== SKL1 (Probable inactive shikimate kinase like 1, chloroplastic) in Arabidopsis thaliana ==

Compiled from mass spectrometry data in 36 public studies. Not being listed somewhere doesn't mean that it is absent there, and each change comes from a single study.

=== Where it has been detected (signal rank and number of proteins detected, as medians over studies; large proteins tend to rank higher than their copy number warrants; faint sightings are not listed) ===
- leaf [rank 1100 of 2800 (9 studies, middle half 880 to 1300)]
- seedling [rank 1500 of 4700 (15 studies, middle half 1200 to 2100)]
- whole plant [rank 2000 of 4600 (4 studies, 770 to 2200)]
- shoot [rank 2000 of 4100 (4 studies, 1800 to 3000)]
- rosette [rank 2100 of 3800 (3 studies, 680 to 2300)]

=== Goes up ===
- clpc1 mutant vs wild type [seedlings of Arabidopsis thaliana Col-0]: 1.8-fold (n=3)
- 24 h white light vs 0 h (etiolated) [whole seedlings of Arabidopsis thaliana Col-0 grown 3 days in the dark]: 2.1-fold (n=3)
- 48 h white light vs 0 h (etiolated) [whole seedlings of Arabidopsis thaliana Col-0 grown 3 days in the dark]: 3.5-fold (n=3)
- 72 h white light vs 0 h (etiolated) [whole seedlings of Arabidopsis thaliana Col-0 grown 3 days in the dark]: 3.7-fold (n=3)
- 96 h white light vs 0 h (etiolated) [whole seedlings of Arabidopsis thaliana Col-0 grown 3 days in the dark]: 3.6-fold (n=3)

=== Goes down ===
- ciaf1-1 mutant vs wild type Col-0 [leaves of mature rosette of Arabidopsis thaliana]: 1.4-fold (n=2)
- iron deficiency vs control [rosette leaves of hydroponically grown Arabidopsis thaliana Col-0 plants]: 1.9-fold (n=4)
- simultaneous copper and iron deficiency vs control [rosette leaves of hydroponically grown Arabidopsis thaliana Col-0 plants]: 2-fold (n=4)
- pNHP1 line vs wild type [leaves of 28-day-old Arabidopsis thaliana plants]: 1.7-fold (n=3)
- pNHP2 line vs wild type [leaves of 28-day-old Arabidopsis thaliana plants]: 1.8-fold (n=3)
- 150 mM NaCl for 2 days vs untreated, in Col-0 [seedlings of Arabidopsis thaliana Col-0]: 1.6-fold (n=3)
- lincomycin vs untreated, in Col-0 [6-day-old Arabidopsis thaliana Col-0 seedlings]: 2.9-fold (n=3)
- var1-1 mutant vs wild type, under cold stress at 12 °C [whole Arabidopsis thaliana plants]: 2.3-fold (n=3)
- carbon starvation vs control with carbon [Arabidopsis thaliana Col-0 plants]: 28-fold (n=4)
- nitrogen starvation vs control with nitrogen [Arabidopsis thaliana Col-0 plants]: 3.7-fold (n=4)
- carbon starvation vs control with carbon, in atg5 knockout [Arabidopsis thaliana plants]: 2-fold (n=4)
- nitrogen starvation vs control with nitrogen, in atg7 knockout [Arabidopsis thaliana plants]: 5.6-fold (n=4)
- carbon starvation vs control with carbon, in atg8 nine-gene mutant [Arabidopsis thaliana plants]: 58-fold (n=4)